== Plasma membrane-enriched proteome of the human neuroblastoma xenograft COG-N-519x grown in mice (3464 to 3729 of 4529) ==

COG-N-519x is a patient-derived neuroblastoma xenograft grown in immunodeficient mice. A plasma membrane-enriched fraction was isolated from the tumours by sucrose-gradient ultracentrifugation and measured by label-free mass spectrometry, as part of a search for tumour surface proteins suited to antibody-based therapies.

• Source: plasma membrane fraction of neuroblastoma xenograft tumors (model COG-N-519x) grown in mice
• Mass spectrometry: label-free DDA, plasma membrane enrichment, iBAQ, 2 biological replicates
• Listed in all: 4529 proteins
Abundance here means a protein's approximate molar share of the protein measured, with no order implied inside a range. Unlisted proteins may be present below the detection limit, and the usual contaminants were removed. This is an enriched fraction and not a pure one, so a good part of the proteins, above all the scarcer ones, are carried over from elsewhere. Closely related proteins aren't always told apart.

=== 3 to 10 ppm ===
{"gene": "ABAT", "description": "4-aminobutyrate aminotransferase, mitochondrial"}
{"gene": "ABCA1", "description": "Phospholipid-transporting ATPase ABCA1"}
{"gene": "ABCG2", "description": "Broad substrate specificity ATP-binding cassette transporter ABCG2"}
{"gene": "ABLIM1", "description": "Actin-binding LIM protein 1"}
{"gene": "ABRAXAS2", "description": "BRISC complex subunit Abraxas 2"}
{"gene": "ACAP2", "description": "Arf-GAP with coiled-coil, ANK repeat and PH domain-containing protein 2"}
{"gene": "ADAM15", "description": "Disintegrin and metalloproteinase domain-containing protein 15"}
{"gene": "ADCY3", "description": "Adenylate cyclase type 3"}
{"gene": "ADCY9", "description": "Adenylate cyclase type 9"}
{"gene": "ADGRL1", "description": "Adhesion G protein-coupled receptor L1"}
{"gene": "ADNP", "description": "Activity-dependent neuroprotector homeobox protein"}
{"gene": "AGPAT2", "description": "1-acyl-sn-glycerol-3-phosphate acyltransferase beta"}
{"gene": "AKT3", "description": "RAC-gamma serine/threonine-protein kinase"}
{"gene": "ALK", "description": "ALK tyrosine kinase receptor"}
{"gene": "ANAPC7", "description": "Anaphase-promoting complex subunit 7"}
{"gene": "ANKFY1", "description": "Rabankyrin-5"}
{"gene": "ANKS1A", "description": "Ankyrin repeat and SAM domain-containing protein 1A"}
{"gene": "ARFGAP2", "description": "ADP-ribosylation factor GTPase-activating protein 2"}
{"gene": "ARIH1", "description": "E3 ubiquitin-protein ligase ARIH1"}
{"gene": "ARL6IP6", "description": "ADP-ribosylation factor-like protein 6-interacting protein 6"}
{"gene": "ARRB1", "description": "Beta-arrestin-1"}
{"gene": "ASCC3", "description": "Activating signal cointegrator 1 complex subunit 3"}
{"gene": "ASH2L", "description": "Set1/Ash2 histone methyltransferase complex subunit ASH2"}
{"gene": "AVL9", "description": "Late secretory pathway protein AVL9 homolog"}
{"gene": "BABAM2", "description": "BRISC and BRCA1-A complex member 2"}
{"gene": "BAG1", "description": "BAG family molecular chaperone regulator 1"}
{"gene": "BCLAF1", "description": "Bcl-2-associated transcription factor 1"}
{"gene": "BGN", "description": "Biglycan"}
{"gene": "BLVRB", "description": "Flavin reductase (NADPH)"}
{"gene": "BNIP3", "description": "BCL2/adenovirus E1B 19 kDa protein-interacting protein 3"}
{"gene": "CAMKK2", "description": "Calcium/calmodulin-dependent protein kinase kinase 2"}
{"gene": "CCDC183", "description": "Coiled-coil domain-containing protein 183"}
{"gene": "CCNYL1", "description": "Cyclin-Y-like protein 1"}
{"gene": "CD163", "description": "Scavenger receptor cysteine-rich type 1 protein M130"}
{"gene": "CD44", "description": "CD44 antigen"}
{"gene": "CDC34", "description": "Ubiquitin-conjugating enzyme E2 R1"}
{"gene": "CDK17", "description": "Cyclin-dependent kinase 17"}
{"gene": "CELSR2", "description": "Cadherin EGF LAG seven-pass G-type receptor 2"}
{"gene": "CELSR3", "description": "Cadherin EGF LAG seven-pass G-type receptor 3"}
{"gene": "CGN", "description": "Cingulin"}
{"gene": "CHD7", "description": "Chromodomain-helicase-DNA-binding protein 7"}
{"gene": "CHEK1", "description": "Serine/threonine-protein kinase Chk1"}
{"gene": "CHERP", "description": "Calcium homeostasis endoplasmic reticulum protein"}
{"gene": "CLVS2", "description": "Clavesin-2"}
{"gene": "CNN2", "description": "Calponin-2"}
{"gene": "CNTNAP2", "description": "Contactin-associated protein-like 2"}
{"gene": "COG1", "description": "Conserved oligomeric Golgi complex subunit 1"}
{"gene": "COG2", "description": "Conserved oligomeric Golgi complex subunit 2"}
{"gene": "COL18A1", "description": "Collagen alpha-1(XVIII) chain"}
{"gene": "COPS7A", "description": "COP9 signalosome complex subunit 7a"}
{"gene": "CPSF2", "description": "Cleavage and polyadenylation specificity factor subunit 2"}
{"gene": "CSNK1A1", "description": "Casein kinase I isoform alpha"}
{"gene": "CSRP2", "description": "Cysteine and glycine-rich protein 2"}
{"gene": "CSTF3", "description": "Cleavage stimulation factor subunit 3"}
{"gene": "CTBP1", "description": "C-terminal-binding protein 1"}
{"gene": "CTDSP1", "description": "Carboxy-terminal domain RNA polymerase II polypeptide A small phosphatase 1"}
{"gene": "CTNNAL1", "description": "Alpha-catulin"}
{"gene": "DAB2IP", "description": "Disabled homolog 2-interacting protein"}
{"gene": "DCAF11", "description": "DDB1- and CUL4-associated factor 11"}
{"gene": "DCBLD2", "description": "Discoidin, CUB and LCCL domain-containing protein 2"}
{"gene": "DDX20", "description": "Probable ATP-dependent RNA helicase DDX20"}
{"gene": "DDX23", "description": "Probable ATP-dependent RNA helicase DDX23"}
{"gene": "DDX28", "description": "Probable ATP-dependent RNA helicase DDX28"}
{"gene": "DHDDS", "description": "Dehydrodolichyl diphosphate synthase complex subunit DHDDS"}
{"gene": "DNAAF10", "description": "Dynein axonemal assembly factor 10"}
{"gene": "DNAJC16", "description": "DnaJ homolog subfamily C member 16"}
{"gene": "DOCK10", "description": "Dedicator of cytokinesis protein 10"}
{"gene": "DPP7", "description": "Dipeptidyl peptidase 2"}
{"gene": "DPY19L3", "description": "Protein C-mannosyl-transferase DPY19L3"}
{"gene": "DRG2", "description": "Developmentally-regulated GTP-binding protein 2"}
{"gene": "EGFR", "description": "Epidermal growth factor receptor"}
{"gene": "EIPR1", "description": "EARP and GARP complex-interacting protein 1"}
{"gene": "ELOVL6", "description": "Very long chain fatty acid elongase 6"}
{"gene": "ELP2", "description": "Elongator complex protein 2"}
{"gene": "ENG", "description": "Endoglin"}
{"gene": "ERC1", "description": "ELKS/Rab6-interacting/CAST family member 1"}
{"gene": "EXOC1", "description": "Exocyst complex component 1"}
{"gene": "FAM163A", "description": "Protein FAM163A"}
{"gene": "GLTP", "description": "Glycolipid transfer protein"}
{"gene": "GMPR2", "description": "GMP reductase 2"}
{"gene": "GNA12", "description": "Guanine nucleotide-binding protein subunit alpha-12"}
{"gene": "GNL3", "description": "Guanine nucleotide-binding protein-like 3"}
{"gene": "GPI", "description": "Glucose-6-phosphate isomerase"}
{"gene": "GPX4", "description": "Phospholipid hydroperoxide glutathione peroxidase GPX4"}
{"gene": "GRK2", "description": "Beta-adrenergic receptor kinase 1"}
{"gene": "GRN", "description": "Progranulin"}
{"gene": "GSR", "description": "Glutathione reductase, mitochondrial"}
{"gene": "GTF2B", "description": "Transcription initiation factor IIB"}
{"gene": "HDAC6", "description": "Protein deacetylase HDAC6"}
{"gene": "HECTD1", "description": "E3 ubiquitin-protein ligase HECTD1"}
{"gene": "HECTD4", "description": "Probable E3 ubiquitin-protein ligase HECTD4"}
{"gene": "HERPUD2", "description": "Homocysteine-responsive endoplasmic reticulum-resident ubiquitin-like domain member 2 protein"}
{"gene": "IARS2", "description": "Isoleucine--tRNA ligase, mitochondrial"}
{"gene": "IGBP1", "description": "Immunoglobulin-binding protein 1"}
{"gene": "INPP5K", "description": "Inositol polyphosphate 5-phosphatase K"}
{"gene": "INTS1", "description": "Integrator complex subunit 1"}
{"gene": "INTS4", "description": "Integrator complex subunit 4"}
{"gene": "IQSEC1", "description": "IQ motif and SEC7 domain-containing protein 1"}
{"gene": "IRAK1", "description": "Interleukin-1 receptor-associated kinase 1"}
{"gene": "ITM2B", "description": "Integral membrane protein 2B"}
{"gene": "ITPRIPL1", "description": "Inositol 1,4,5-trisphosphate receptor-interacting protein-like 1"}
{"gene": "ITSN1", "description": "Intersectin-1"}
{"gene": "KCMF1", "description": "E3 ubiquitin-protein ligase KCMF1"}
{"gene": "KCNH2", "description": "Voltage-gated inwardly rectifying potassium channel KCNH2"}
{"gene": "KIF4A", "description": "Chromosome-associated kinesin KIF4A"}
{"gene": "KIFC1", "description": "Kinesin-like protein KIFC1"}
{"gene": "KYAT3", "description": "Kynurenine--oxoglutarate transaminase 3"}
{"gene": "LACTB", "description": "Serine beta-lactamase-like protein LACTB, mitochondrial"}
{"gene": "LARP7", "description": "La-related protein 7"}
{"gene": "LIMD2", "description": "LIM domain-containing protein 2"}
{"gene": "LLGL1", "description": "Lethal(2) giant larvae protein homolog 1"}
{"gene": "LNPEP", "description": "Leucyl-cystinyl aminopeptidase"}
{"gene": "LONP2", "description": "Lon protease homolog 2, peroxisomal"}
{"gene": "LRP6", "description": "Low-density lipoprotein receptor-related protein 6"}
{"gene": "LRRFIP1", "description": "Leucine-rich repeat flightless-interacting protein 1"}
{"gene": "MACF1", "description": "Microtubule-actin cross-linking factor 1, isoforms 1/2/3/4/5"}
{"gene": "MADD", "description": "MAP kinase-activating death domain protein"}
{"gene": "MAN2A1", "description": "Alpha-mannosidase 2"}
{"gene": "MAP2K3", "description": "Dual specificity mitogen-activated protein kinase kinase 3"}
{"gene": "MARK3", "description": "MAP/microtubule affinity-regulating kinase 3"}
{"gene": "MAZ", "description": "Myc-associated zinc finger protein"}
{"gene": "MCMBP", "description": "Mini-chromosome maintenance complex-binding protein"}
{"gene": "MEGF9", "description": "Multiple epidermal growth factor-like domains protein 9"}
{"gene": "MFNG", "description": "Beta-1,3-N-acetylglucosaminyltransferase manic fringe"}
{"gene": "MFSD5", "description": "Molybdate-anion transporter"}
{"gene": "MICU2", "description": "Calcium uptake protein 2, mitochondrial"}
{"gene": "MMP2", "description": "72 kDa type IV collagenase"}
{"gene": "MON1B", "description": "Vacuolar fusion protein MON1 homolog B"}
{"gene": "MPDZ", "description": "Multiple PDZ domain protein"}
{"gene": "MPI", "description": "Mannose-6-phosphate isomerase"}
{"gene": "MRC2", "description": "C-type mannose receptor 2"}
{"gene": "MRPS2", "description": "Small ribosomal subunit protein uS2m"}
{"gene": "MRPS31", "description": "Small ribosomal subunit protein mS31"}
{"gene": "MTMR2", "description": "Phosphatidylinositol-3,5-bisphosphate 3-phosphatase MTMR2"}
{"gene": "MTNAP1", "description": "Mitochondrial nucleoid-associated protein 1"}
{"gene": "MVP", "description": "Major vault protein"}
{"gene": "MYCBP2", "description": "E3 ubiquitin-protein ligase MYCBP2"}
{"gene": "NCDN", "description": "Neurochondrin"}
{"gene": "NF1", "description": "Neurofibromin"}
{"gene": "NFKB1", "description": "Nuclear factor NF-kappa-B p105 subunit"}
{"gene": "NIPSNAP2", "description": "Protein NipSnap homolog 2"}
{"gene": "NOC4L", "description": "Nucleolar complex protein 4 homolog"}
{"gene": "NOCT", "description": "Nocturnin"}
{"gene": "NOMO1", "description": "BOS complex subunit NOMO1"}
{"gene": "NT5C2", "description": "Cytosolic purine 5'-nucleotidase"}
{"gene": "NUP37", "description": "Nucleoporin Nup37"}
{"gene": "OCRL", "description": "Inositol polyphosphate 5-phosphatase OCRL"}
{"gene": "OPRD1", "description": "Delta-type opioid receptor"}
{"gene": "OSBPL9", "description": "Oxysterol-binding protein-related protein 9"}
{"gene": "PACSIN2", "description": "Protein kinase C and casein kinase substrate in neurons protein 2"}
{"gene": "PCDHB14", "description": "Protocadherin beta-14"}
{"gene": "PDIA2", "description": "Protein disulfide-isomerase A2"}
{"gene": "PDS5B", "description": "Sister chromatid cohesion protein PDS5 homolog B"}
{"gene": "PELO", "description": "Protein pelota homolog"}
{"gene": "PEX19", "description": "Peroxisomal biogenesis factor 19"}
{"gene": "PIGW", "description": "Glucosaminyl-phosphatidylinositol-acyltransferase PIGW"}
{"gene": "PIK3C3", "description": "Phosphatidylinositol 3-kinase catalytic subunit type 3"}
{"gene": "PIK3IP1", "description": "Phosphoinositide-3-kinase-interacting protein 1"}
{"gene": "PKP2", "description": "Plakophilin-2"}
{"gene": "PLEKHA5", "description": "Pleckstrin homology domain-containing family A member 5"}
{"gene": "POLE", "description": "DNA polymerase epsilon catalytic subunit A"}
{"gene": "POMT1", "description": "Protein O-mannosyl-transferase 1"}
{"gene": "POTEE", "description": "POTE ankyrin domain family member E"}
{"gene": "PPFIA1", "description": "Liprin-alpha-1"}
{"gene": "PPP1R16A", "description": "Protein phosphatase 1 regulatory subunit 16A"}
{"gene": "PPP1R2B/PPP1R2", "description": "Protein phosphatase inhibitor 2 family member B"}
{"gene": "PPP2R5C", "description": "Serine/threonine-protein phosphatase 2A 56 kDa regulatory subunit gamma isoform"}
{"gene": "PPP6R1", "description": "Serine/threonine-protein phosphatase 6 regulatory subunit 1"}
{"gene": "PPT2", "description": "Lysosomal thioesterase PPT2"}
{"gene": "PRIM2", "description": "DNA primase large subunit"}
{"gene": "PTBP3", "description": "Polypyrimidine tract-binding protein 3"}
{"gene": "PTPMT1", "description": "Phosphatidylglycerophosphatase and protein-tyrosine phosphatase 1"}
{"gene": "PTPRN", "description": "Receptor-type tyrosine-protein phosphatase-like N"}
{"gene": "PUDP", "description": "Pseudouridine-5'-phosphatase"}
{"gene": "QPCTL", "description": "Glutaminyl-peptide cyclotransferase-like protein"}
{"gene": "RAB31", "description": "Ras-related protein Rab-31"}
{"gene": "RABL6", "description": "Rab-like protein 6"}
{"gene": "RANBP3", "description": "Ran-binding protein 3"}
{"gene": "RASA3", "description": "Ras GTPase-activating protein 3"}
{"gene": "RBM26", "description": "RNA-binding protein 26"}
{"gene": "RCOR2", "description": "REST corepressor 2"}
{"gene": "RELA", "description": "Transcription factor p65"}
{"gene": "REPIN1", "description": "DNA-binding protein REPIN1"}
{"gene": "RFC1", "description": "Replication factor C subunit 1"}
{"gene": "RNASET2", "description": "Ribonuclease T2"}
{"gene": "RNF13", "description": "E3 ubiquitin-protein ligase RNF13"}
{"gene": "RPIA", "description": "Ribose-5-phosphate isomerase"}
{"gene": "RRBP1", "description": "Ribosome-binding protein 1"}
{"gene": "RRP12", "description": "RRP12-like protein"}
{"gene": "RTF1", "description": "RNA polymerase-associated protein RTF1 homolog"}
{"gene": "SACS", "description": "Sacsin"}
{"gene": "SAMHD1", "description": "Deoxynucleoside triphosphate triphosphohydrolase SAMHD1"}
{"gene": "SARS2", "description": "Serine--tRNA ligase, mitochondrial"}
{"gene": "SBNO1", "description": "Protein strawberry notch homolog 1"}
{"gene": "SCARF2", "description": "Scavenger receptor class F member 2"}
{"gene": "SEC22A", "description": "Vesicle-trafficking protein SEC22a"}
{"gene": "SEC23IP", "description": "SEC23-interacting protein"}
{"gene": "SEPTIN5", "description": "Septin-5"}
{"gene": "SFXN2", "description": "Sideroflexin-2"}
{"gene": "SGPP1", "description": "Sphingosine-1-phosphate phosphatase 1"}
{"gene": "SLC12A4", "description": "Solute carrier family 12 member 4"}
{"gene": "SLC18A1", "description": "Chromaffin granule amine transporter"}
{"gene": "SLC22A17", "description": "Solute carrier family 22 member 17"}
{"gene": "SLC23A2", "description": "Solute carrier family 23 member 2"}
{"gene": "SLC25A32", "description": "Solute carrier family 25 member 32"}
{"gene": "SLC26A11", "description": "Sodium-independent sulfate anion transporter"}
{"gene": "SLC27A3", "description": "Long-chain fatty acid transport protein 3"}
{"gene": "SLC30A5", "description": "Proton-coupled zinc antiporter SLC30A5"}
{"gene": "SLC7A2", "description": "Cationic amino acid transporter 2"}
{"gene": "SLCO3A1", "description": "Solute carrier organic anion transporter family member 3A1"}
{"gene": "SLK", "description": "STE20-like serine/threonine-protein kinase"}
{"gene": "SMARCD1", "description": "SWI/SNF-related matrix-associated actin-dependent regulator of chromatin subfamily D member 1"}
{"gene": "SMARCD2", "description": "SWI/SNF-related matrix-associated actin-dependent regulator of chromatin subfamily D member 2"}
{"gene": "SMC6", "description": "Structural maintenance of chromosomes protein 6"}
{"gene": "SNW1", "description": "SNW domain-containing protein 1"}
{"gene": "SNX5", "description": "Sorting nexin-5"}
{"gene": "SP3", "description": "Transcription factor Sp3"}
{"gene": "SPART", "description": "Spartin"}
{"gene": "SPG7", "description": "Mitochondrial inner membrane m-AAA protease component paraplegin"}
{"gene": "SREBF2", "description": "Sterol regulatory element-binding protein 2"}
{"gene": "SRGAP2", "description": "SLIT-ROBO Rho GTPase-activating protein 2"}
{"gene": "ST8SIA3", "description": "Alpha-N-acetylneuraminate alpha-2,8-sialyltransferase ST8SIA3"}
{"gene": "STAB1", "description": "Stabilin-1"}
{"gene": "STRIP1", "description": "Striatin-interacting protein 1"}
{"gene": "SUGP2", "description": "SURP and G-patch domain-containing protein 2"}
{"gene": "SUN1", "description": "SUN domain-containing protein 1"}
{"gene": "SUN2", "description": "SUN domain-containing protein 2"}
{"gene": "SUPT5H", "description": "Transcription elongation factor SPT5"}
{"gene": "SURF6", "description": "Surfeit locus protein 6"}
{"gene": "SUSD2", "description": "Sushi domain-containing protein 2"}
{"gene": "SYT13", "description": "Synaptotagmin-13"}
{"gene": "SYT7", "description": "Synaptotagmin-7"}
{"gene": "TAB1", "description": "TGF-beta-activated kinase 1 and MAP3K7-binding protein 1"}
{"gene": "TAPT1", "description": "Transmembrane anterior posterior transformation protein 1 homolog"}
{"gene": "TBC1D10B", "description": "TBC1 domain family member 10B"}
{"gene": "TBC1D4", "description": "TBC1 domain family member 4"}
{"gene": "TBL1XR1", "description": "F-box-like/WD repeat-containing protein TBL1XR1"}
{"gene": "TBP/TBPL2", "description": "TATA-box-binding protein"}
{"gene": "TBPL1", "description": "TATA box-binding protein-like 1"}
{"gene": "TCAF1", "description": "TRPM8 channel-associated factor 1"}
{"gene": "TDP2", "description": "Tyrosyl-DNA phosphodiesterase 2"}
{"gene": "TEX10", "description": "Testis-expressed protein 10"}
{"gene": "TMEM175", "description": "Endosomal/lysosomal proton channel TMEM175"}
{"gene": "TMEM59", "description": "Transmembrane protein 59"}
{"gene": "TOLLIP", "description": "Toll-interacting protein"}
{"gene": "TRIP12", "description": "E3 ubiquitin-protein ligase TRIP12"}
{"gene": "TSPAN14", "description": "Tetraspanin-14"}
{"gene": "TTC1", "description": "Tetratricopeptide repeat protein 1"}
{"gene": "TXLNA", "description": "Alpha-taxilin"}
{"gene": "UBR7", "description": "Putative E3 ubiquitin-protein ligase UBR7"}
{"gene": "UCKL1", "description": "Uridine-cytidine kinase-like 1"}
{"gene": "UGT2B17/UGT2B15", "description": "UDP-glucuronosyltransferase 2B17"}
{"gene": "UNC5A", "description": "Netrin receptor UNC5A"}
{"gene": "UNK", "description": "RING finger protein unkempt homolog"}
{"gene": "UTP3", "description": "Something about silencing protein 10"}
{"gene": "UTP4", "description": "U3 small nucleolar RNA-associated protein 4 homolog"}
{"gene": "VPS13C", "description": "Intermembrane lipid transfer protein VPS13C"}
{"gene": "VPS18", "description": "Vacuolar protein sorting-associated protein 18 homolog"}
{"gene": "VPS33B", "description": "Vacuolar protein sorting-associated protein 33B"}
{"gene": "VPS35L", "description": "VPS35 endosomal protein-sorting factor-like"}
{"gene": "VPS51", "description": "Vacuolar protein sorting-associated protein 51 homolog"}
{"gene": "WDR43", "description": "WD repeat-containing protein 43"}
{"gene": "WDR48", "description": "WD repeat-containing protein 48"}
{"gene": "WWOX", "description": "WW domain-containing oxidoreductase"}
{"gene": "XRCC1", "description": "DNA repair protein XRCC1"}
{"gene": "XRN2", "description": "5'-3' exoribonuclease 2"}